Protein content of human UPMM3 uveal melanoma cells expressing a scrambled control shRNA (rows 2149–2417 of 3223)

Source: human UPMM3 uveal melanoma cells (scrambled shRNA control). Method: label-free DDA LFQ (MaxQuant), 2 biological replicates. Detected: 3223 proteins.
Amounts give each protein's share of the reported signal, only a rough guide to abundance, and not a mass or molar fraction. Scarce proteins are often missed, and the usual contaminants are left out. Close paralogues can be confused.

gene	accession	share (ppm)	seen in
MIA3	Q5JRA6	21	2/2
ATP5ME	P56385	21	2/2
LRRN4CL	Q8ND94	21	1/2
IDH3G	P51553	21	2/2
NDUFB10	O96000	21	1/2
MRPS7	Q9Y2R9	21	2/2
PIK3C2A	O00443	21	2/2
BCAM	P50895	21	2/2
ACBD5	Q5T8D3	21	2/2
IAH1	Q2TAA2	21	2/2
H2AC21	Q8IUE6	21	2/2
DYNC1I1	O14576	21	1/2
SMARCE1	Q969G3	21	2/2
RSPRY1	Q96DX4	21	1/2
CTSH	P09668	21	2/2
PFDN1	O60925	21	2/2
COL6A1	P12109	21	2/2
TOMM34	Q15785	21	2/2
DDX3Y	O15523	21	2/2
MBOAT7	Q96N66	21	2/2
HEATR5A	Q86XA9	21	2/2
UQCRH	P07919	21	1/2
MAN1B1	Q9UKM7	21	2/2
BMS1	Q14692	21	2/2
GOLT1B	Q9Y3E0	21	2/2
FAM98A	Q8NCA5	21	2/2
CTNNBL1	Q8WYA6	21	2/2
FTL	P02792	21	2/2
RPL36AL	Q969Q0	21	1/2
SLC27A4	Q6P1M0	21	2/2
UFC1	Q9Y3C8	21	2/2
UTP4	Q969X6	21	2/2
MGME1	Q9BQP7	21	2/2
TMEM87A	Q8NBN3	21	2/2
LRRC40	Q9H9A6	21	2/2
ABCF2	Q9UG63	20	1/2
PUM1	Q14671	20	1/2
RDH11	Q8TC12	20	2/2
PTPN1	P18031	20	2/2
TFAM	Q00059	20	2/2
ALG5	Q9Y673	20	2/2
TRMT6	Q9UJA5	20	2/2
PLCD1	P51178	20	1/2
PRPSAP1	Q14558	20	2/2
FAM98B	Q52LJ0	20	2/2
RBFOX2	O43251	20	2/2
SRPK1	Q96SB4	20	2/2
MAT1A	Q00266	20	2/2
VPS33B	Q9H267	20	2/2
SRSF11	Q05519	20	2/2
EIF2B1	Q14232	20	2/2
GGA1	Q9UJY5	20	2/2
STK24	Q9Y6E0	20	2/2
DHRS1	Q96LJ7	20	2/2
COPS6	Q7L5N1	20	2/2
METAP2	P50579	20	2/2
CISD2	Q8N5K1	20	2/2
COQ6	Q9Y2Z9	20	2/2
WDR12	Q9GZL7	20	2/2
MRPL19	P49406	20	2/2
SPTLC1	O15269	20	2/2
ZNF638	Q14966	20	2/2
HSPA14	Q0VDF9	20	2/2
EML3	Q32P44	20	2/2
TRIP13	Q15645	20	2/2
COPS5	Q92905	20	2/2
CEBPZ	Q03701	20	2/2
GTF3C3	Q9Y5Q9	20	2/2
WFS1	O76024	20	2/2
FASTKD2	Q9NYY8	20	2/2
METTL1	Q9UBP6	19	2/2
TMEM94	Q12767	19	1/2
PPP1R8	Q12972	19	2/2
ACAA1	P09110	19	2/2
NDUFB9	Q9Y6M9	19	2/2
DNAJC2	Q99543	19	2/2
GSK3B	P49841	19	2/2
CNPY3	Q9BT09	19	1/2
QSOX2	Q6ZRP7	19	2/2
LARP4B	Q92615	19	2/2
COG1	Q8WTW3	19	2/2
XRN1	Q8IZH2	19	2/2
MRPL39	Q9NYK5	19	2/2
STRN	O43815	19	2/2
ENAH	Q8N8S7	19	2/2
SELENOO	Q9BVL4	19	2/2
CDK11A/CDK11B	Q9UQ88	19	2/2
FAM91A1	Q658Y4	19	2/2
UBE4A	Q14139	19	2/2
DHX36	Q9H2U1	19	2/2
MRPL15	Q9P015	19	2/2
FBXO7	Q9Y3I1	19	2/2
EIF1AX	P47813	19	2/2
TSG101	Q99816	19	2/2
CNN2	Q99439	19	2/2
FAM210B	Q96KR6	19	1/2
RAB9A	P51151	19	2/2
COX5A	P20674	19	2/2
ADAM10	O14672	19	2/2
NT5C2	P49902	19	2/2
USP47	Q96K76	19	2/2
RRM2B	Q7LG56	19	2/2
PMM2	O15305	19	2/2
UQCR10	Q9UDW1	19	2/2
TEX264	Q9Y6I9	19	2/2
CPD	O75976	19	2/2
DNMT1	P26358	19	1/2
MYO6	Q9UM54	19	2/2
TRIM32	Q13049	18	2/2
NUDT9	Q9BW91	18	2/2
ARHGEF12	Q9NZN5	18	2/2
DLG1	Q12959	18	2/2
PCCA	P05165	18	2/2
EPS8	Q12929	18	2/2
TRMT1	Q9NXH9	18	2/2
AKR1B1	P15121	18	2/2
IGF2BP3	O00425	18	1/2
SEC11A	P67812	18	2/2
PPM1B	O75688	18	2/2
GPAT4	Q86UL3	18	2/2
ADSS1	Q8N142	18	2/2
RBM15	Q96T37	18	2/2
ADI1	Q9BV57	18	2/2
ATOX1	O00244	18	2/2
PDPR	Q8NCN5	18	2/2
PKN1	Q16512	18	2/2
RBM3	P98179	18	2/2
RRP1	P56182	18	2/2
MFSD10	Q14728	18	2/2
AP1G2	O75843	18	2/2
EDC3	Q96F86	18	1/2
AIFM2	Q9BRQ8	18	2/2
SMPD4	Q9NXE4	18	2/2
MCMBP	Q9BTE3	18	2/2
PIN1	Q13526	18	2/2
SLC35A4	L0R6Q1	18	2/2
TXNDC17	Q9BRA2	18	2/2
RETSAT	Q6NUM9	18	2/2
RFC2	P35250	18	2/2
IRGQ	Q8WZA9	18	2/2
TRNT1	Q96Q11	18	2/2
RAPGEF2	Q9Y4G8	18	2/2
CLYBL	Q8N0X4	18	2/2
HNRNPH3	P31942	18	2/2
NUBPL	Q8TB37	18	2/2
PTDSS1	P48651	18	2/2
GOLPH3	Q9H4A6	18	2/2
XPNPEP3	Q9NQH7	18	2/2
PI4K2A	Q9BTU6	18	2/2
WNK1	Q9H4A3	18	2/2
STAMBP	O95630	17	2/2
CZIB	Q9NWV4	17	2/2
RABGAP1	Q9Y3P9	17	2/2
DDX41	Q9UJV9	17	2/2
VPS4A	Q9UN37	17	2/2
ARL1	P40616	17	1/2
RBM26	Q5T8P6	17	2/2
DCAF1	Q9Y4B6	17	2/2
SCYL2	Q6P3W7	17	2/2
KIF1B	O60333	17	2/2
TSC2	P49815	17	2/2
ATP2B1	P20020	17	2/2
SMARCB1	Q12824	17	2/2
FRYL	O94915	17	2/2
NIF3L1	Q9GZT8	17	2/2
MAP2K1	Q02750	17	1/2
USP19	O94966	17	2/2
RSU1	Q15404	17	2/2
VPS33A	Q96AX1	17	2/2
NOC4L	Q9BVI4	17	2/2
GOLIM4	O00461	17	2/2
IRF4	Q15306	17	2/2
RBM10	P98175	17	2/2
VTA1	Q9NP79	17	2/2
OGFR	Q9NZT2	17	2/2
TCF25	Q9BQ70	17	2/2
ATXN2	Q99700	17	2/2
TUBA8	Q9NY65	17	2/2
RPS4Y1	P22090	17	2/2
EDC4	Q6P2E9	17	2/2
YBX3	P16989	17	2/2
BICD2	Q8TD16	17	2/2
DDRGK1	Q96HY6	17	2/2
FXR2	P51116	17	2/2
PUM2	A0A0C4DG68	17	2/2
SLC4A7	E9PFN4	17	2/2
THUMPD3	Q9BV44	17	2/2
MRPL46	Q9H2W6	17	2/2
NUP54	Q7Z3B4	17	2/2
ERLEC1	Q96DZ1	17	2/2
SLC29A1	Q99808	16	2/2
CYB5B	O43169	16	1/2
RPL35A	P18077	16	1/2
GSTZ1	O43708	16	2/2
UCK2	Q9BZX2	16	2/2
OCRL	Q01968	16	2/2
AKAP8L	Q9ULX6	16	2/2
OSGEP	Q9NPF4	16	2/2
PHPT1	Q9NRX4	16	2/2
CYP51A1	Q16850	16	2/2
TMEM120A	Q9BXJ8	16	1/2
DCAF8	Q5TAQ9	16	2/2
PDCD5	O14737	16	2/2
PGP	A6NDG6	16	2/2
SRP9	P49458	16	2/2
RNF20	Q5VTR2	16	2/2
SH3GL1	Q99961	16	2/2
LARP4	Q71RC2	16	2/2
RALGAPA1	Q6GYQ0	16	2/2
ARFIP1	P53367	16	2/2
PRRC2A	P48634	16	2/2
PARD3	Q8TEW0	16	2/2
TMEM126A	Q9H061	16	2/2
EIF2B2	P49770	16	2/2
HSPBP1	Q9NZL4	16	2/2
MRTO4	Q9UKD2	16	2/2
AGTRAP	Q6RW13	16	2/2
PUS1	Q9Y606	16	2/2
MYL1/MYL3	P05976	16	1/2
MFGE8	Q08431	16	2/2
RNF214	Q8ND24	16	2/2
RPAP3	Q9H6T3	16	2/2
ERGIC2	Q96RQ1	16	2/2
GLYR1	Q49A26	16	2/2
TOR1AIP2	Q8NFQ8	16	2/2
SBF1	O95248	16	2/2
BRCC3	A0A087WZR3	16	2/2
MESD	Q14696	16	2/2
POLDIP3	Q9BY77	16	2/2
UGT8	Q16880	16	2/2
TRAPPC11	Q7Z392	16	2/2
SEC61B	P60468	16	2/2
MARCHF5	Q9NX47	16	2/2
SLC35F6	Q8N357	16	1/2
ARMC6	Q6NXE6	16	2/2
QNG1	Q5T6V5	16	2/2
FNBP1	Q96RU3	16	1/2
DOCK1	Q14185	16	2/2
ATL2	Q8NHH9	15	2/2
GTF2F1	P35269	15	2/2
INTS3	Q68E01	15	2/2
INPPL1	O15357	15	2/2
NAPG	Q99747	15	2/2
PTPRG	P23470	15	2/2
COG5	Q9UP83	15	2/2
ARF6	P62330	15	1/2
RPL35	P42766	15	2/2
FARS2	O95363	15	2/2
ASPSCR1	Q9BZE9	15	2/2
ILK	Q13418	15	2/2
RRAGA	Q7L523	15	2/2
LAS1L	Q9Y4W2	15	2/2
ASNS	P08243	15	2/2
ACOX1	Q15067	15	2/2
GLMP	Q8WWB7	15	2/2
TECPR2	O15040	15	2/2
EIF3J	O75822	15	1/2
NRBP2	Q9NSY0	15	2/2
LAMTOR1	Q6IAA8	15	2/2
SHOC2	Q9UQ13	15	2/2
NDUFA8	P51970	15	2/2
RFC1	P35251	15	2/2
CAB39	Q9Y376	15	2/2
IK	Q13123	15	2/2
PRORP	O15091	15	2/2
GMDS	O60547	15	2/2
JPT2	Q9H910	15	2/2
TSPAN10	Q9H1Z9	15	1/2
MCTS1/MCTS2	Q9ULC4	15	2/2